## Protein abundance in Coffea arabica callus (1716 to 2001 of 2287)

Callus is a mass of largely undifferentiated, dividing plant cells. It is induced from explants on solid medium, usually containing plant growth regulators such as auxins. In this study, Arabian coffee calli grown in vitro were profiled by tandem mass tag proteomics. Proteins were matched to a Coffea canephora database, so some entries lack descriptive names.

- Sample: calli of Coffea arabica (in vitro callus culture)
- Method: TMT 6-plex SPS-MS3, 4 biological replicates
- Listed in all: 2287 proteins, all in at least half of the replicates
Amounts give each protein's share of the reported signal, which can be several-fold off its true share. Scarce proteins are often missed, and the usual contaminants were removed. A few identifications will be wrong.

| rank | gene or accession | protein name | organism | abundance (ppm) |
| --- | --- | --- | --- | --- |
| 1716 | CDP04680 | Ent-kaur-16-ene synthase, chloroplastic |  | 97 |
| 1717 | CDP09032 | Osmotin-like protein |  | 97 |
| 1718 | CDP08056 | Mitogen-activated protein kinase 1 |  | 97 |
| 1719 | CDP03634 | Ribosome-recycling factor, chloroplastic |  | 97 |
| 1720 | CDO97797 |  |  | 97 |
| 1721 | CDO99239 | Probable voltage-gated potassium channel subunit beta |  | 97 |
| 1722 | CDP07557 | Anthocyanidin 3-O-glucosyltransferase 5 |  | 97 |
| 1723 | CDP02496 |  |  | 96 |
| 1724 | CDP07266 |  |  | 96 |
| 1725 | CDP11071 | 60S ribosomal protein L6-3 |  | 96 |
| 1726 | CDO97756 | Glutamyl-tRNA reductase-binding protein, chloroplastic |  | 96 |
| 1727 | CDO97861 |  |  | 95 |
| 1728 | CDP05316 | 21 kDa protein |  | 95 |
| 1729 | CDO97901 | Heterogeneous nuclear ribonucleoprotein 1 |  | 95 |
| 1730 | CDP09786 | Thaumatin-like protein |  | 95 |
| 1731 | CDP06084 | Heme-binding-like protein At3g10130, chloroplastic |  | 95 |
| 1732 | CDP06868 | Secoisolariciresinol dehydrogenase |  | 95 |
| 1733 | CDP17223 | Protein TPR1 |  | 94 |
| 1734 | CDP17955 | Metacaspase-4 |  | 94 |
| 1735 | CDP11965 | TOM1-like protein 3 |  | 94 |
| 1736 | CDP01135 | Ras-related protein Rab7 |  | 94 |
| 1737 | CDP15958 | Ras-related protein Rab11D |  | 93 |
| 1738 | CDP17235 | Importin subunit alpha-2 |  | 93 |
| 1739 | DDB1A | DNA damage-binding protein 1a | Arabidopsis thaliana | 93 |
| 1740 | CDP10449 |  |  | 93 |
| 1741 | CDP04162 |  |  | 93 |
| 1742 | AOX2 | Ubiquinol oxidase 2, mitochondrial | Arabidopsis thaliana | 93 |
| 1743 | CDP10562 | Sucrose-phosphatase 1 |  | 92 |
| 1744 | CDP11479 |  |  | 92 |
| 1745 | CDO97830 |  |  | 92 |
| 1746 | CDP15888 | Trans-resveratrol di-O-methyltransferase |  | 92 |
| 1747 | CDP09158 | Beta-D-xylosidase 1 |  | 92 |
| 1748 | CDP20490 | Eukaryotic translation initiation factor 2 subunit beta |  | 92 |
| 1749 | CDP08676 | Dynamin-related protein 5A |  | 91 |
| 1750 | CDP13781 |  |  | 91 |
| 1751 | ATPB | ATP synthase subunit beta, mitochondrial | Daucus carota | 91 |
| 1752 | CDP06058 | Trifunctional UDP-glucose 4,6-dehydratase/UDP-4-keto-6-deoxy-D-glucose 3,5-epimerase/UDP-4-keto-L-rhamnose-reductase RHM1 |  | 91 |
| 1753 | CDO98179 |  |  | 91 |
| 1754 | P08216 | Malate synthase, glyoxysomal | Cucumis sativus | 91 |
| 1755 | CDP02191 |  |  | 91 |
| 1756 | CDO98378 | Beta-glucosidase 44 |  | 90 |
| 1757 | CDP09830 |  |  | 90 |
| 1758 | CDP00808 | Protein ARABIDILLO 1 |  | 90 |
| 1759 | CDP01149 | Uncharacterized oxidoreductase At4g09670 |  | 90 |
| 1760 | CDO98268 | Ribulose bisphosphate carboxylase/oxygenase activase, chloroplastic |  | 90 |
| 1761 | CDP05040 | Protein phosphatase 2C 57 |  | 90 |
| 1762 | CDP00743 |  |  | 90 |
| 1763 | CDP00553 |  |  | 90 |
| 1764 | CDP16812 | Red chlorophyll catabolite reductase, chloroplastic |  | 90 |
| 1765 | CDP05319 |  |  | 90 |
| 1766 | CDO98309 |  |  | 90 |
| 1767 | CAB7 | Chlorophyll a-b binding protein 7, chloroplastic | Nicotiana tabacum | 90 |
| 1768 | CDP04674 |  |  | 89 |
| 1769 | CDP16283 |  |  | 89 |
| 1770 | CDP00000 |  |  | 89 |
| 1771 | CDP07125 | Probable pyridoxal 5'-phosphate synthase subunit PDX2 |  | 89 |
| 1772 | CDP07530 |  |  | 89 |
| 1773 | CDO97748 |  |  | 89 |
| 1774 | CDP06876 | Bifunctional nitrilase/nitrile hydratase NIT4A |  | 89 |
| 1775 | CDP18159 |  |  | 88 |
| 1776 | CDP09418 |  |  | 88 |
| 1777 | CDP19703 | Pathogenesis-related protein P2 |  | 88 |
| 1778 | CDO99537 |  |  | 88 |
| 1779 | CDO98864 |  |  | 87 |
| 1780 | CDO98140 |  |  | 87 |
| 1781 | CDP16169 | D-amino-acid transaminase, chloroplastic |  | 87 |
| 1782 | CDO98752 |  |  | 87 |
| 1783 | UGE-1 | UDP-glucose 4-epimerase 1 | Oryza sativa | 87 |
| 1784 | CDP08979 |  |  | 87 |
| 1785 | CDP00558 | Protein CROWDED NUCLEI 4 |  | 87 |
| 1786 | CDP08231 | Vacuolar-processing enzyme |  | 87 |
| 1787 | CDP02710 | Protease Do-like 7 |  | 87 |
| 1788 | CDP14325 | YTH domain-containing protein ECT2 |  | 86 |
| 1789 | CDP00008 | Serine/arginine-rich splicing factor RS2Z33 |  | 86 |
| 1790 | CDO99616 | Endonuclease 4 |  | 86 |
| 1791 | CDP01044 | DNA oxidative demethylase ALKBH2 |  | 86 |
| 1792 | CDP16968 | DEAD-box ATP-dependent RNA helicase 35 |  | 86 |
| 1793 | CDO97731 |  |  | 86 |
| 1794 | CDP19082 | Methionine aminopeptidase 2A |  | 86 |
| 1795 | O82013 | 17.3 kDa class II heat shock protein | Solanum peruvianum | 86 |
| 1796 | SIR1 | Sulfite reductase 1 [ferredoxin], chloroplastic | Nicotiana tabacum | 85 |
| 1797 | CDP14314 |  |  | 85 |
| 1798 | CDP06951 | Flagellar radial spoke protein 5 |  | 85 |
| 1799 | CDO99406 | Probable voltage-gated potassium channel subunit beta |  | 85 |
| 1800 | CDP10883 | Stearoyl-[acyl-carrier-protein] 9-desaturase, chloroplastic |  | 84 |
| 1801 | CDP08765 |  |  | 84 |
| 1802 | CDP06465 | Bifunctional monothiol glutaredoxin-S16, chloroplastic |  | 84 |
| 1803 | CDP18648 | Probable galactinol--sucrose galactosyltransferase 2 |  | 83 |
| 1804 | CDP00574 |  |  | 83 |
| 1805 | CDP20247 | Probable 2-oxoglutarate-dependent dioxygenase AOP1.2 |  | 83 |
| 1806 | CDP08046 | UDP-glycosyltransferase 708C1 |  | 83 |
| 1807 | CDP07714 | Thioredoxin-like protein Clot |  | 83 |
| 1808 | PAC1 | Proteasome subunit alpha type-4 | Spinacia oleracea | 82 |
| 1809 | CDP01500 | Peroxidase 17 |  | 82 |
| 1810 | CDP16053 | Uncharacterized oxidoreductase At1g06690, chloroplastic |  | 82 |
| 1811 | CDP13499 | Probable sugar phosphate/phosphate translocator At2g25520 |  | 82 |
| 1812 | CDP16885 |  |  | 82 |
| 1813 | CDP02809 |  |  | 82 |
| 1814 | CDP20109 | Sorting nexin 1 |  | 82 |
| 1815 | PAF1 | Proteasome subunit alpha type-1 | Oryza sativa | 82 |
| 1816 | CDP10363 | UDP-glycosyltransferase 92A1 |  | 81 |
| 1817 | psbB | Photosystem II CP47 reaction center protein | Populus alba | 81 |
| 1818 | CDP16858 | Alanine--tRNA ligase |  | 81 |
| 1819 | CDP07038 | ADP-ribosylation factor-like protein 8c |  | 81 |
| 1820 | CDP18783 | DNA mismatch repair protein MSH6 |  | 81 |
| 1821 | CDO97302 |  |  | 81 |
| 1822 | CDP01356 |  |  | 80 |
| 1823 | CDP00857 |  |  | 80 |
| 1824 | CDO97577 | Ferredoxin, chloroplastic |  | 80 |
| 1825 | CDP21826 |  |  | 80 |
| 1826 | CDP05814 |  |  | 80 |
| 1827 | CDP02620 | RuvB-like protein 1 |  | 80 |
| 1828 | CDP05293 |  |  | 80 |
| 1829 | CDO97900 | Glyoxylate/succinic semialdehyde reductase 2, chloroplastic |  | 79 |
| 1830 | ATPA | ATP synthase subunit alpha, mitochondrial | Nicotiana plumbaginifolia | 79 |
| 1831 | AGD2 | Probable LL-diaminopimelate aminotransferase, chloroplastic | Oryza sativa | 79 |
| 1832 | CDP18960 |  |  | 79 |
| 1833 | CDP17809 | Probable carboxylesterase 8 |  | 79 |
| 1834 | CDP02226 | Protease Do-like 8, chloroplastic |  | 78 |
| 1835 | CDP18251 |  |  | 78 |
| 1836 | CDP20926 |  |  | 78 |
| 1837 | CDP05074 |  |  | 78 |
| 1838 | CDP02332 | COP9 signalosome complex subunit 7 |  | 78 |
| 1839 | CDP19847 | Glutamate dehydrogenase A |  | 78 |
| 1840 | CDP18241 |  |  | 78 |
| 1841 | CDP02600 |  |  | 78 |
| 1842 | CDP12126 | Protein STABILIZED1 |  | 77 |
| 1843 | CDP07745 |  |  | 77 |
| 1844 | CDP10471 | Phosphoenolpyruvate phosphatase |  | 77 |
| 1845 | CDO98551 | Subtilisin-like protease SBT2.6 |  | 77 |
| 1846 | RPL10 | Large ribosomal subunit protein uL16 | Vitis riparia | 77 |
| 1847 | CDO97275 | Vacuolar-sorting receptor 3 |  | 77 |
| 1848 | CDP01464 |  |  | 77 |
| 1849 | CDP03031 |  |  | 77 |
| 1850 | CDP14621 | Eukaryotic translation initiation factor 3 subunit H |  | 76 |
| 1851 | CDP15034 | Nucleoside diphosphate kinase 2, chloroplastic |  | 76 |
| 1852 | CDO97958 |  |  | 76 |
| 1853 | CDO99219 |  |  | 76 |
| 1854 | petD | Cytochrome b6-f complex subunit 4 | Nymphaea alba | 76 |
| 1855 | CDP04953 | 60S ribosomal protein L13-2 |  | 75 |
| 1856 | CDP03962 |  |  | 75 |
| 1857 | CDP03270 | Golgin candidate 1 |  | 75 |
| 1858 | CDP18573 | Glucosidase 2 subunit beta |  | 75 |
| 1859 | CDP18730 | Serine/threonine-protein phosphatase 5 |  | 75 |
| 1860 | CDP01465 |  |  | 75 |
| 1861 | CDP11816 | Peroxisome biogenesis protein 22 |  | 74 |
| 1862 | At5g65350 | Histone H3-like 5 | Arabidopsis thaliana | 74 |
| 1863 | CDP05165 | Sec-independent protein translocase protein TATB, chloroplastic |  | 74 |
| 1864 | CDP01487 | Haloacid dehalogenase-like hydrolase domain-containing protein At4g39970 |  | 74 |
| 1865 | CDP14544 |  |  | 74 |
| 1866 | CDP15561 | DnaJ protein homolog ANJ1 |  | 74 |
| 1867 | CDP16439 | Peroxidase 12 |  | 74 |
| 1868 | CDP12706 | Quinolinate synthase, chloroplastic |  | 74 |
| 1869 | XMT1 | 7-methylxanthosine synthase 1 | Coffea arabica | 74 |
| 1870 | CDP19307 | Phenylacetaldehyde reductase |  | 74 |
| 1871 | CDP03574 | Probable histone H2AXa |  | 74 |
| 1872 | CDP09836 | PGR5-like protein 1A, chloroplastic |  | 73 |
| 1873 | CDP07882 | Premnaspirodiene oxygenase |  | 73 |
| 1874 | CDP11412 | Abscisic stress-ripening protein 2 |  | 73 |
| 1875 | GAPA1 | Glyceraldehyde-3-phosphate dehydrogenase GAPA1, chloroplastic | Arabidopsis thaliana | 73 |
| 1876 | CDO98800 | Importin subunit alpha-1a |  | 73 |
| 1877 | CDP18654 |  |  | 73 |
| 1878 | CDO98516 |  |  | 72 |
| 1879 | CDP05352 | Splicing factor-like protein 1 |  | 72 |
| 1880 | CDP05422 |  |  | 72 |
| 1881 | CDP12922 | Protein ACTIVITY OF BC1 COMPLEX KINASE 8, chloroplastic |  | 72 |
| 1882 | P49357 | Serine hydroxymethyltransferase 1, mitochondrial | Flaveria pringlei | 72 |
| 1883 | CDP08529 | PITH domain-containing protein At3g04780 |  | 72 |
| 1884 | CDP06255 | Dihydroorotase, mitochondrial |  | 71 |
| 1885 | CDP07415 | ATP sulfurylase 2 |  | 71 |
| 1886 | CDP07760 | Thylakoid lumenal 19 kDa protein, chloroplastic |  | 71 |
| 1887 | CDP15058 |  |  | 71 |
| 1888 | CDP09954 | Small heat shock protein, chloroplastic |  | 71 |
| 1889 | CDP16681 | Uclacyanin 1 |  | 71 |
| 1890 | CDP17074 | Vacuolar protein sorting-associated protein 51 homolog |  | 70 |
| 1891 | CDP09144 | Alpha-glucan phosphorylase, H isozyme |  | 70 |
| 1892 | CDP15439 | Probable small nuclear ribonucleoprotein G |  | 70 |
| 1893 | CDP03835 | Methylthioribose kinase |  | 70 |
| 1894 | CDP12787 |  |  | 70 |
| 1895 | CDP01354 | Protein TIC 22, chloroplastic |  | 70 |
| 1896 | CDO97425 | Peroxisomal (S)-2-hydroxy-acid oxidase GLO3 |  | 70 |
| 1897 | CDP09026 | UDP-glucuronic acid decarboxylase 6 |  | 69 |
| 1898 | CDP19125 |  |  | 69 |
| 1899 | CDP17087 | DnaJ protein ERDJ3B |  | 69 |
| 1900 | CDP09013 | Actin-depolymerizing factor 2 |  | 69 |
| 1901 | O24339 | Catalase | Soldanella alpina | 69 |
| 1902 | CDP14006 | 60S ribosomal protein L35a-3 |  | 69 |
| 1903 | CDP18161 |  |  | 69 |
| 1904 | CDP18758 | Reticulon-like protein B8 |  | 69 |
| 1905 | CDP08196 |  |  | 68 |
| 1906 | CDP10971 |  |  | 68 |
| 1907 | CDO97451 |  |  | 68 |
| 1908 | CDP02098 | Monodehydroascorbate reductase 4, peroxisomal |  | 68 |
| 1909 | CDP09902 |  |  | 68 |
| 1910 | CDP02731 |  |  | 68 |
| 1911 | CDP14218 |  |  | 68 |
| 1912 | CDP00290 |  |  | 68 |
| 1913 | CDP08299 |  |  | 68 |
| 1914 | CDP02123 |  |  | 67 |
| 1915 | CDP07735 | DNA damage-repair/toleration protein DRT100 |  | 67 |
| 1916 | CDP14965 | Anamorsin homolog |  | 67 |
| 1917 | CDP04010 | Mitochondrial import receptor subunit TOM40-1 |  | 67 |
| 1918 | CDO99931 | Exocyst complex component EXO70A1 |  | 67 |
| 1919 | Os08g0327400 | Enoyl-[acyl-carrier-protein] reductase [NADH] 1, chloroplastic | Oryza sativa | 67 |
| 1920 | CDP09009 |  |  | 67 |
| 1921 | CDP09097 | Protein TOC75-3, chloroplastic |  | 67 |
| 1922 | CDP05787 | Protein disulfide isomerase-like 5-4 |  | 67 |
| 1923 | CDP13244 | Alpha-galactosidase |  | 66 |
| 1924 | CDP06637 | Short-chain dehydrogenase TIC 32 B, chloroplastic |  | 66 |
| 1925 | CDP15575 |  |  | 66 |
| 1926 | CDP07414 | 5'-3' exoribonuclease 3 |  | 66 |
| 1927 | CDP04950 |  |  | 66 |
| 1928 | CDP14143 |  |  | 66 |
| 1929 | CDP16686 | 30S ribosomal protein S21, chloroplastic |  | 66 |
| 1930 | CDP04073 | Alanine--glyoxylate aminotransferase 2 homolog 3, mitochondrial |  | 66 |
| 1931 | CDP04965 |  |  | 66 |
| 1932 | CDP17053 | Stachyose synthase |  | 65 |
| 1933 | CDP16759 | Acetyl-coenzyme A synthetase, chloroplastic/glyoxysomal |  | 65 |
| 1934 | CDP20867 | SH3 domain-containing protein 2 |  | 65 |
| 1935 | CDO98754 |  |  | 65 |
| 1936 | CDP11129 |  |  | 65 |
| 1937 | CDP19157 | Vacuolar protein sorting-associated protein 20 homolog 2 |  | 65 |
| 1938 | CDP19989 |  |  | 65 |
| 1939 | CDP03407 |  |  | 65 |
| 1940 | CDP08640 |  |  | 65 |
| 1941 | CDP08440 |  |  | 65 |
| 1942 | CDO98880 | Probable alanine--tRNA ligase, chloroplastic/mitochondrial |  | 65 |
| 1943 | CDP06301 |  |  | 65 |
| 1944 | CDP07977 | Protein transport protein Sec24-like CEF |  | 64 |
| 1945 | CDP17532 | Regulator of nonsense transcripts 1 homolog |  | 64 |
| 1946 | CDP16744 | Cytochrome b-c1 complex subunit Rieske, mitochondrial |  | 64 |
| 1947 | CDP09412 | 40S ribosomal protein S7 |  | 64 |
| 1948 | CDP01433 | Acyl-coenzyme A oxidase 2, peroxisomal |  | 64 |
| 1949 | CDP09469 | Nuclear pore complex protein NUP62 |  | 64 |
| 1950 | AIP1 | DEAD-box ATP-dependent RNA helicase 56 | Oryza sativa | 63 |
| 1951 | CDO98117 | Monothiol glutaredoxin-S15, mitochondrial |  | 63 |
| 1952 | GAD | Glutamate decarboxylase | Petunia hybrida | 63 |
| 1953 | rps8 | Small ribosomal subunit protein uS8c | Coffea arabica | 63 |
| 1954 | CDP15161 | Pectin acetylesterase 2 |  | 63 |
| 1955 | CDP14675 | Isocitrate lyase |  | 63 |
| 1956 | CDO97759 |  |  | 62 |
| 1957 | CDP07201 | Nudix hydrolase 3 |  | 62 |
| 1958 | CDP02680 |  |  | 62 |
| 1959 | CDP20019 | Tubulin-folding cofactor C |  | 62 |
| 1960 | CDP08400 |  |  | 62 |
| 1961 | CDP06184 |  |  | 62 |
| 1962 | CDP04012 |  |  | 62 |
| 1963 | CDP01916 |  |  | 62 |
| 1964 | CDP16760 |  |  | 62 |
| 1965 | CDP19204 | Magnesium-chelatase subunit ChlH, chloroplastic |  | 61 |
| 1966 | CDP01780 |  |  | 61 |
| 1967 | psbB | Photosystem II CP47 reaction center protein | Fagopyrum esculentum | 61 |
| 1968 | CDP17887 | 3-ketoacyl-CoA synthase 10 |  | 61 |
| 1969 | CDP10913 | 2-methylene-furan-3-one reductase |  | 61 |
| 1970 | CDP04919 |  |  | 61 |
| 1971 | CDP03161 | WD-40 repeat-containing protein MSI4 |  | 60 |
| 1972 | CDP07456 | Purple acid phosphatase |  | 60 |
| 1973 | CDP03284 |  |  | 60 |
| 1974 | CDP13709 |  |  | 60 |
| 1975 | CAB13 | Chlorophyll a-b binding protein 13, chloroplastic | Solanum lycopersicum | 60 |
| 1976 | CDP21840 |  |  | 60 |
| 1977 | CDP16210 |  |  | 60 |
| 1978 | CDP16334 | Probable pre-mRNA-splicing factor ATP-dependent RNA helicase DEAH2 |  | 59 |
| 1979 | CDP01191 |  |  | 59 |
| 1980 | CDP09059 |  |  | 59 |
| 1981 | CDP18827 |  |  | 59 |
| 1982 | CDP01025 | Patellin-6 |  | 59 |
| 1983 | CDP20799 |  |  | 59 |
| 1984 | CDO97532 |  |  | 59 |
| 1985 | CDP14521 |  |  | 59 |
| 1986 | CDP21820 | Putative UDP-rhamnose:rhamnosyltransferase 1 |  | 58 |
| 1987 | CDO99047 | Primary amine oxidase |  | 58 |
| 1988 | CDP07350 | Probable nucleoredoxin 1-2 |  | 58 |
| 1989 | CDP11114 | Probable plastid-lipid-associated protein 12, chloroplastic |  | 58 |
| 1990 | CDP14545 | V-type proton ATPase subunit B2 |  | 58 |
| 1991 | CDP17205 |  |  | 58 |
| 1992 | CDP13052 | ABC transporter B family member 2 |  | 58 |
| 1993 | CDP05775 | Chloroplastic lipocalin |  | 58 |
| 1994 | CDP03793 |  |  | 58 |
| 1995 | CDP06150 | 3-hydroxyisobutyryl-CoA hydrolase-like protein 5 |  | 57 |
| 1996 | CDO96937 | Translocase of chloroplast 108, chloroplastic |  | 57 |
| 1997 | CDP08757 |  |  | 57 |
| 1998 | CDP07782 |  |  | 57 |
| 1999 | CDP09239 | Glucan endo-1,3-beta-glucosidase 9 |  | 57 |
| 2000 | GOLS4 | Galactinol synthase 4 | Arabidopsis thaliana | 57 |
| 2001 | CDP10945 | Proteasome subunit beta type-3-A |  | 57 |